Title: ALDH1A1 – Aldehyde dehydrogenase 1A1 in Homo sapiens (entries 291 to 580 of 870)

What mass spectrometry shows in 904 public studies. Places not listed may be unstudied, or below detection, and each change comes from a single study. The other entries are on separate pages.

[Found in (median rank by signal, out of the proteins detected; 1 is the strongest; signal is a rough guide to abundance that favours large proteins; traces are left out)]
• medulloblastoma | #790 of 7700 (2 studies, 640 to 940)
• skin | #490 of 2900 (13 studies, middle half 300 to 680)
• intervertebral disc | #340 of 1400 (1 study)
• ovarian tumor | #780 of 7300 (3 studies, 440 to 940)
• SW1710 cells | #460 of 2500 (1 study)
• paraganglioma | #550 of 3500 (1 study)
• NCI-H2030 cells | #740 of 6200 (1 study)
• aqueous humor | #260 of 740 (6 studies, 100 to 510)
• H1792 cells | #510 of 2900 (1 study)
• alveoli | #350 of 1400 (1 study)
• meninges | #510 of 2800 (2 studies, 480 to 540)
• colorectal adenoma | #710 of 5200 (2 studies, 620 to 800)
• HFFF2 cells | #810 of 6700 (1 study)
• breast tumor | #570 of 3200 (7 studies, 360 to 1400)
• abdominal aorta | #240 of 600 (1 study)
• hepatic stellate cells | #800 of 6400 (1 study)
• MDA-MB-468 cells | #700 of 4800 (2 studies, 590 to 810)
• iPSC-derived retinal pigment epithelium | #900 of 7600 (1 study)
• drain fluid | #400 of 1500 (1 study)
• 293T cells (Homo sapiens with Severe acute respiratory syndrome coronavirus 2) | #900 of 7600 (1 study)
• surgical drain fluid | #430 of 1700 (1 study)
• intracellular in epithelial cells (Pseudomonas aeruginosa with Homo sapiens) | #680 of 4200 (1 study)
• SK-MEL-28 cells | #880 of 7000 (2 studies, 300 to 1500)
• urine | #420 of 1500 (9 studies, middle half 370 to 590)
• medulloblastoma tumor | #980 of 8300 (1 study)
• esophageal epithelium | #540 of 2500 (1 study)
• heart left ventricle | #680 of 4000 (4 studies, 580 to 1200)
• placenta | #540 of 2500 (1 study)
• urothelial tumoroids | #670 of 3800 (1 study)
• brain | #730 of 4500 (4 studies, 550 to 1900)
• frontal cortex | #660 of 3700 (5 studies, 360 to 790)
• right atrial appendage | #680 of 3900 (1 study)
• left ventricle | #840 of 5600 (4 studies, 780 to 1200)
• kidney tubular epithelial cells | #1100 of 9200 (1 study)
• skeletal muscle myotubes | #670 of 3400 (2 studies, 390 to 950)
• coronary artery | #340 of 880 (1 study)
• astrocytes (Homo sapiens with Severe acute respiratory syndrome coronavirus 2) | #860 of 5600 (1 study)
• astrocytes | #880 of 5600 (1 study)
• occipital cortex | #730 of 3800 (1 study)
• parietal cortex | #740 of 3700 (1 study)
• tonsil | #730 of 3600 (2 studies, 260 to 1200)
• intervertebral disc (Homo sapiens with Mycobacterium tuberculosis) | #460 of 1400 (1 study)
• astrocytes (Homo sapiens with Human immunodeficiency virus 1 with Severe acute respiratory syndrome coronavirus 2) | #910 of 5600 (1 study)
• iPSC-derived microglia | #990 of 6500 (3 studies, 570 to 3300)
• type 2 skeletal muscle fibers | #540 of 1900 (1 study)
• blood serum | #450 of 1300 (1 study)
• vertebral bone marrow | #340 of 760 (1 study)
• saliva | #370 of 860 (6 studies, 320 to 560)
• pelvis bone marrow | #930 of 5500 (1 study)
• hippocampus | #810 of 4100 (4 studies, 380 to 890)
• saliva (microbial community with Homo sapiens) | #420 of 1100 (1 study)
• gingival crevicular fluid | #380 of 880 (1 study)
• bronchoalveolar lavage fluid (Homo sapiens with Severe acute respiratory syndrome coronavirus 2) | #340 of 720 (1 study)
• vitreous humor | #300 of 560 (3 studies, 81 to 340)
• cerebral organoids | #950 of 5400 (7 studies, 170 to 4300)
• temporal lobe | #800 of 3800 (1 study)
• EA.hy926 cells | #1200 of 7900 (2 studies, 770 to 1500)
• differentiated neurons | #740 of 3200 (1 study)
• OVCAR-3 cells | #1000 of 6000 (2 studies, 270 to 1800)
• ECRF24 cells | #760 of 3300 (1 study)
• CA1 region of hippocampus | #970 of 5300 (1 study)
• sperm | #770 of 3300 (8 studies, middle half 510 to 1600)
• white matter | #680 of 2600 (5 studies, 290 to 880)
• HEL92.1.7 cells | #1000 of 5800 (1 study)
• brain microvascular endothelial cells | #950 of 4900 (5 studies, 290 to 2100)
• glioblastoma | #1100 of 6400 (3 studies, 1000 to 4700)
• placenta barrier model | #1200 of 7000 (1 study)
• skull bone marrow | #920 of 4300 (1 study)
• LS1034 cells | #1300 of 7900 (1 study)
• cerebral arteries | #290 of 430 (1 study)
• high-grade glioma | #840 of 3500 (2 studies, 540 to 1100)
• glioblastoma tumor | #800 of 3100 (1 study)
• cardiac organoids | #1000 of 5200 (2 studies, 990 to 1100)
• 1321N1 cells | #1500 of 11000 (1 study)
• myocardium | #760 of 2800 (1 study)
• cerebrospinal fluid | #460 of 1000 (3 studies, 160 to 650)
• distal colon | #580 of 1600 (1 study)
• Huh7 xenograft tumor (Homo sapiens with Mus musculus) | #990 of 4400 (1 study)
• HPAF-II cells | #890 of 3400 (2 studies, 810 to 970)
• synovial fibroblasts | #1200 of 6000 (1 study)
• gingival crevicular fluid (Homo sapiens with microbial community) | #780 of 2500 (1 study)
• retina | #710 of 2100 (1 study)
• amniotic fluid | #650 of 1700 (2 studies, 520 to 780)
• glioblastoma stem cells | #920 of 3400 (1 study)
• 786-O cells | #640 of 1600 (1 study)
• embryoid bodies | #1300 of 7200 (1 study)
• prostate tumor orthograft (Homo sapiens with Mus musculus) | #860 of 3000 (1 study)
• H460 cells | #1100 of 4800 (2 studies, 620 to 1600)
• cortical neurons | #750 of 2200 (1 study)
• oral squamous cell carcinoma tissue | #680 of 1700 (1 study)
• oral squamous cell carcinoma | #1100 of 4600 (1 study)
• rectal cancer | #1100 of 4000 (1 study)
• melanoma tumor | #870 of 2700 (1 study)
• prefrontal cortex | #680 of 1600 (3 studies, 270 to 1000)
• Capan-2 cells | #1200 of 4900 (1 study)
• OKF6/TERT1 cells | #1100 of 4100 (1 study)
• SCC13 cells | #1100 of 4400 (1 study)
• tumor interstitial fluid | #630 of 1400 (2 studies, 310 to 950)
• myospheres | #850 of 2500 (1 study)
• keratinocytes | #1100 of 4000 (2 studies, 200 to 2000)
• glioma stem cells | #1400 of 7000 (3 studies, 1000 to 1900)
• bone marrow mesenchymal stem cells | #710 of 1700 (1 study)
• C-33 A cells | #640 of 1400 (1 study)
• midbrain organoids | #1100 of 4400 (2 studies, 1100 to 1200)
• SW48 cells | #1000 of 3400 (1 study)
• testicular peritubular cells | #900 of 2600 (2 studies, 710 to 1100)
• entorhinal cortex | #1200 of 4800 (1 study)
• TT cells | #1600 of 8100 (1 study)
• infected red blood cells (Plasmodium falciparum with Homo sapiens) | #780 of 1900 (1 study)
• gastric tumor stroma | #710 of 1500 (1 study)
• skin organoid epidermis | #1500 of 7100 (1 study)
• cortical organoids | #1200 of 4100 (2 studies, 480 to 1900)
• lentoid bodies | #1700 of 8700 (1 study)
• stem cell-derived cardiomyocyte aggregates | #1200 of 4000 (1 study)
• Burkitt lymphoma tumor | #1300 of 4900 (1 study)
• blood plasma | #590 of 930 (3 studies, 180 to 840)
• fibroblasts | #1600 of 7000 (2 studies, 1200 to 2100)
• amygdala | #810 of 1700 (1 study)
• iPSC-derived cardioids | #1300 of 4600 (1 study)
• prostate tumor xenograft | #770 of 1500 (1 study)
• hematopoietic stem cells | #1200 of 3500 (1 study)
• telencephalic organoids | #1600 of 5900 (1 study)
• trophoblast stem cells | #1300 of 4400 (1 study)
• K562 cells | #1600 of 6000 (20 studies, middle half 580 to 2000)
• left ventricle myocardium | #1100 of 2700 (2 studies, 630 to 1500)
• heart | #1100 of 2800 (5 studies, 480 to 1900)
• HaCaT cells | #1700 of 6800 (2 studies, 520 to 2900)
• Calu-3 cells (Homo sapiens with Severe acute respiratory syndrome coronavirus 2) | #1800 of 7500 (2 studies, 1700 to 1900)
• bone marrow plasma cells | #1600 of 5900 (1 study)
• peripheral blood mononuclear cells | #1700 of 6100 (4 studies, 1100 to 2900)
• HFFF-TERT fibroblasts (Homo sapiens with Human betaherpesvirus 5) | #1800 of 7000 (2 studies, 1600 to 2100)
• metastatic tumor | #1000 of 2100 (1 study)
• intermediate monocytes | #1400 of 4100 (1 study)
• vertebra bone marrow | #1600 of 5400 (1 study)
• HFFF2 cells (Homo sapiens with Human betaherpesvirus 5) | #1800 of 6800 (1 study)
• gingiva | #850 of 1400 (1 study)
• Calu-3 cells | #1900 of 7400 (2 studies, 1800 to 2000)
• PC-3 cells | #1800 of 6400 (3 studies, 970 to 3200)
• cardiac fibroblasts | #1300 of 3200 (2 studies, 490 to 2100)
• neuroepithelial stem cells | #1300 of 3200 (1 study)
• adipocytes | #1400 of 3700 (2 studies, 780 to 2000)
• induced neurons | #2000 of 7600 (3 studies, 1000 to 5100)
• platelets | #1400 of 3500 (5 studies, 550 to 1800)
• outer annulus fibrosus | #920 of 1500 (1 study)
• fibroblasts (Homo sapiens with Murine respirovirus) | #2000 of 7300 (1 study)
• cancer cell lines | #2000 of 6600 (1 study)
• NIH:OVCAR-3 cells | #1700 of 4900 (1 study)
• LM3 cells | #1800 of 5300 (1 study)
• SUM159PT cells | #2100 of 6800 (2 studies, 1400 to 2800)
• GP2d cells | #2000 of 6200 (1 study)
• embryonic stem cells | #2300 of 8100 (2 studies, 1500 to 3200)
• SK-MEL-2 cells | #2100 of 6600 (1 study)
• perirhinal cortex | #1800 of 4900 (1 study)
• N/TERT-1 keratinocytes | #2200 of 6900 (1 study)
• head and neck squamous cell carcinoma tumor | #2500 of 9200 (1 study)
• urothelial cells | #2300 of 7500 (1 study)
• interventricular septum | #2000 of 5400 (1 study)
• BT-474 cells | #2400 of 8000 (2 studies)
• temporal cortex | #1900 of 4800 (2 studies, 1600 to 2200)
• monocytes | #1500 of 2900 (4 studies, 950 to 1900)
• CuFi-5 cells | #1600 of 3700 (1 study)
• bronchial epithelial cells | #1800 of 4600 (2 studies, 140 to 3500)
• gastric tumor tissue immune cells | #1100 of 1600 (1 study)
• HFE cells | #1100 of 1700 (1 study)
• pheochromocytoma cells | #1700 of 3600 (1 study)
• BEAS-2B cells | #1400 of 2500 (1 study)
• iPSC-derived macrophages | #2700 of 9100 (1 study)
• urothelial cells (Homo sapiens with BK polyomavirus) | #2600 of 7500 (1 study)
• HMEC-1 cells | #1700 of 3300 (1 study)
• RPTEC/TERT1 cells | #1900 of 4000 (1 study)
• motor cortex | #1700 of 3000 (1 study)
• monocytes (Homo sapiens with Zika virus) | #1700 of 2800 (1 study)
• SW620 cells | #2300 of 5300 (2 studies, 1300 to 3400)
• sensorimotor cortex | #1900 of 3200 (1 study)
• HBEC3-KT cells | #2300 of 4600 (1 study)
• PEO1 cells | #2600 of 6300 (1 study)
• neural progenitor cells | #2700 of 6700 (2 studies, 2400 to 3000)
• middle temporal gyrus | #2000 of 3200 (1 study)
• naive pluripotent stem cells | #2300 of 4300 (1 study)
• cholangiocytes | #3000 of 7500 (1 study)
• H441 cells | #3000 of 7600 (1 study)
• MD55A3 cells | #3100 of 7700 (1 study)
• stratum corneum | #2200 of 3500 (1 study)
• leukemic stem/progenitor cells | #3200 of 7800 (1 study)
• 22Rv1 cells | #2700 of 5400 (4 studies, 920 to 4100)
• iPSC-derived dopaminergic neurons | #3600 of 8800 (1 study)
• iPSC-derived cardiomyocytes | #3000 of 6200 (3 studies, 2200 to 3600)
• fibroblasts (Homo sapiens with Human betaherpesvirus 5) | #3200 of 6900 (1 study)
• iPSC-derived midbrain dopaminergic neurons | #3200 of 6800 (2 studies, 1900 to 4500)
• mature monocyte-derived dendritic cells (Homo sapiens with human herpesvirus 1) | #2400 of 3800 (1 study)
• mature monocyte-derived dendritic cells | #2400 of 3800 (1 study)
• CD4+CCR6+ T cells | #2800 of 5000 (1 study)
• neutrophils | #2900 of 5000 (1 study)
• HFFF-TERT fibroblasts | #3400 of 7000 (1 study)
• HFFF-TERT fibroblasts (Homo sapiens with Vaccinia virus) | #3500 of 7200 (1 study)
• granulosa cells | #3200 of 5700 (1 study)
• neurons | #3400 of 5800 (1 study)
• luminal progenitor cells | #3400 of 5800 (1 study)
• proximal tubular epithelial cells | #3600 of 6400 (1 study)
• hippocampal graft (Homo sapiens with Mus musculus) | #4000 of 7600 (1 study)
• lung microvascular endothelial cells | #3100 of 4600 (1 study)
• iPSC-derived neurons | #3800 of 6800 (4 studies, 1200 to 5700)
• mesenchymal stem cells | #3400 of 5400 (2 studies, 1700 to 5200)
• induced pluripotent stem cells | #4400 of 8600 (4 studies, 980 to 5100)
• double-positive cells | #3800 of 5800 (1 study)
• peripheral blood leukemia cells | #3900 of 5800 (1 study)
• iPSC-derived myoblasts | #3900 of 5700 (1 study)
• A2780 cells | #4400 of 7300 (1 study)
• iPSC-derived neural cells | #4900 of 8300 (1 study)
• iPSC-derived astrocytes (Homo sapiens with JC polyomavirus) | #4700 of 7600 (1 study)
• valve interstitial cells | #5000 of 7600 (1 study)
• JJN-3 cells | #5400 of 8400 (1 study)
• Merkel cell carcinoma xenograft tumor (Homo sapiens with Mus musculus) | #6500 of 11000 (1 study)
• NCI-H929 cells | #5900 of 8500 (1 study)

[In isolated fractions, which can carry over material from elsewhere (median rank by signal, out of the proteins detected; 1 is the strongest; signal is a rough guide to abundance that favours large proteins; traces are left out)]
• HCC4018 cells, culture medium | #2 of 1500 (1 study)
• DiFi cells, extracellular nanoparticles | #8 of 1300 (1 study)
• A549 cells, cytosol (Homo sapiens with Influenza A virus) | #5 of 240 (1 study)
• MIA PaCa-2 cells, soluble fraction | #15 of 2000 (1 study)
• H522 cells, culture medium | #13 of 1300 (1 study)
• Huh7 cells, culture medium | #14 of 1400 (1 study)
• A549 cells, cytosol | #6 of 210 (1 study)
• A549 cells, culture medium | #17 of 1400 (3 studies, 10 to 23)
• MHCC97L cells, culture medium | #15 of 1100 (1 study)
• liver, RIPA-soluble fraction | #23 of 2200 (1 study)
• primary hepatocytes, culture medium | #15 of 870 (1 study)
• liver, S9 fraction | #15 of 850 (1 study)
• gastric mucus, mucus | #18 of 970 (1 study)
• lens, urea-insoluble fraction | #12 of 400 (1 study)
• H1703 cells, culture medium | #22 of 1100 (1 study)
• MHCC97L cells, extracellular vesicles | #26 of 1500 (1 study)
• nasal epithelial cells, mucus | #53 of 4000 (1 study)
• Caco-2 cells, culture medium | #41 of 2000 (1 study)
• MIA PaCa-2 cells, culture medium | #50 of 2500 (3 studies, 31 to 180)
• DiFi cells, supermeres | #35 of 1100 (2 studies, 29 to 41)
• spinal cord, synaptoneurosomes | #85 of 5500 (1 study)
• lung, soluble fraction | #59 of 2300 (1 study)
• liver, microsomes | #78 of 3800 (1 study)
• Brodmann area 39 cortex, sarkosyl-insoluble fraction | #48 of 1200 (1 study)
• appendix, lysosome-enriched fraction | #64 of 2100 (1 study)
• MIHA cells, extracellular vesicles | #59 of 1800 (1 study)
• HepG2 cells, culture medium | #47 of 1100 (1 study)
• A549 cells, late endosomes (Homo sapiens with Influenza A virus) | #120 of 7200 (1 study)
• bronchial epithelial cells, mucus | #90 of 4000 (1 study)
• A549 cells, early endosomes (Homo sapiens with Influenza A virus) | #130 of 7400 (1 study)
• MHCCLM3 cells, extracellular vesicles | #61 of 1500 (1 study)
• kidney organoids, extracellular matrix | #120 of 3500 (1 study)
• bronchoalveolar lavage fluid, depleted of abundant proteins | #68 of 1200 (2 studies, 61 to 75)
• myotubes, culture medium | #99 of 2500 (1 study)
• BJ fibroblasts, protein aggregates | #78 of 1500 (1 study)
• foreskin fibroblasts, cytoplasm | #160 of 5900 (1 study)
• liver, low-speed pellet | #120 of 3600 (1 study)
• red blood cells, membranes | #60 of 770 (2 studies, 43 to 78)
• Huh7 cells, cytoplasm | #170 of 5700 (1 study)
• cerebral organoids, extracellular vesicles | #81 of 1300 (1 study)
• HepaRG cells, culture medium | #38 of 260 (1 study)
• MEG-01 cells, secretome | #120 of 2300 (1 study)
• stomach, ultrafiltrate below 10 kDa | #110 of 1700 (1 study)
• liver, RIPA-insoluble fraction | #100 of 1600 (1 study)
• HUVEC, culture medium | #150 of 3100 (1 study)
• virions (Human betaherpesvirus 5 with Homo sapiens) | #140 of 2800 (1 study)
• amniotic epithelial cells, culture medium | #85 of 890 (1 study)
• red blood cells, membrane vesicles | #60 of 410 (1 study)
• blood, depleted of abundant proteins | #85 of 710 (1 study)
• cancer-associated fibroblasts, culture medium | #210 of 4100 (1 study)
• C-33 A cells, cytoplasm | #160 of 2300 (1 study)
• substantia nigra pars compacta, neuromelanin granules | #110 of 1200 (1 study)
• fibroblasts, virions (human cytomegalovirus with Homo sapiens) | #70 of 400 (1 study)
• N/TERT keratinocytes, culture medium | #100 of 740 (1 study)
• amniotic mesenchymal stem cells, culture medium | #130 of 970 (1 study)
• HPDE cells, culture medium | #180 of 2000 (1 study)
• MIA PaCa-2 cells, membranes | #200 of 2300 (1 study)
• glomerulus, cellular fraction | #200 of 2300 (1 study)
• angular gyrus, sarkosyl-insoluble fraction | #370 of 7500 (1 study)
• hemodialysis filter membrane eluate, eluate | #140 of 1000 (1 study)
• breast adipose tissue, extracellular vesicles | #210 of 2300 (1 study)
• skin, cellular extract | #170 of 1500 (1 study)
• pancreatic cancer cell lines, culture medium | #240 of 2900 (2 studies, 150 to 340)
• substantia nigra, neuromelanin granules | #200 of 1800 (1 study)
• KM12L4a cells, culture medium | #260 of 2700 (1 study)
• hippocampus, lysis buffer extract | #330 of 4300 (1 study)
• urine, extracellular vesicles | #210 of 1700 (5 studies, 180 to 510)
• spinal microtissues, culture medium | #150 of 830 (1 study)
• liver, mitochondria | #120 of 480 (1 study)
• iPSC-derived astrocytes, extracellular vesicles | #360 of 3600 (1 study)
• brain microvascular endothelial cells, extracellular vesicles | #240 of 1500 (1 study)
• white matter, extracellular vesicles | #370 of 3500 (1 study)
• spinal cord, insoluble fraction | #160 of 690 (1 study)
• amniotic fluid, extracellular vesicles | #370 of 3400 (3 studies, 310 to 550)
• virions (Zaire ebolavirus with Homo sapiens) | #380 of 3300 (1 study)
• colorectal cancer organoids, culture medium | #400 of 3700 (1 study)